**l(3)mbt, LD05287p in Drosophila melanogaster [Q9VB52]**

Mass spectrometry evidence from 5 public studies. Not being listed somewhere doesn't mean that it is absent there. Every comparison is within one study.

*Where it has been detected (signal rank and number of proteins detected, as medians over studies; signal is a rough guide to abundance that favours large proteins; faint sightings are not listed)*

* S2R+ cells: no. 2900 of 4200 (1 study)

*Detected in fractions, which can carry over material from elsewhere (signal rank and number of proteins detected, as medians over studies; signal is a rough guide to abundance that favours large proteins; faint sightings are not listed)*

* embryo, nuclear matrix: no. 330 of 1300 (1 study)

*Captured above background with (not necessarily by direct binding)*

* anti-dCoREST pull-downs from nuclear extracts of Drosophila melanogaster S2 cells | anti-dCoREST pull-down vs IgG control | 5200-fold (n=4)
* anti-FLAG pull-downs from nuclear extracts of Drosophila S2 cells | FLAG-dIntS13 wild-type pull-down vs naive cells pull-down | quantified only in dIntS13 wild type (n=3)
* nuclear extracts of Drosophila S2 cells | hangover-FLAG anti-FLAG IP vs untagged control anti-FLAG IP | 9.5-fold (n=3)
* nuclear extracts of Drosophila S2 cells | hangover-GFP anti-GFP IP vs untagged control anti-GFP IP | 17-fold (n=3)